Title: Pseudomonas aeruginosa Cytochrome c oxidase subunit 2 (coxB)

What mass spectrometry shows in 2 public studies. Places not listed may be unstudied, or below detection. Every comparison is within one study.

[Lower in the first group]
  oxaborole-resistant mutant 5 vs wild type [Pseudomonas aeruginosa cultured in LB medium to early stationary phase]: 2.9-fold (n=4)
  oxaborole-resistant mutant 7 vs wild type [Pseudomonas aeruginosa cultured in LB medium to early stationary phase]: quantified only in Wild type (n=4)
  oxaborole-resistant mutant 10 vs wild type [Pseudomonas aeruginosa cultured in LB medium to early stationary phase]: 1.9-fold (n=4)
  oxaborole-resistant mutant 11 vs wild type [Pseudomonas aeruginosa cultured in LB medium to early stationary phase]: 2.5-fold (n=4)
  nutrient-replete growth vs 48 h nitrogen starvation [Pseudomonas aeruginosa UCBPP-PA14 cells in MOPS minimal medium]: 9.2-fold (n=4)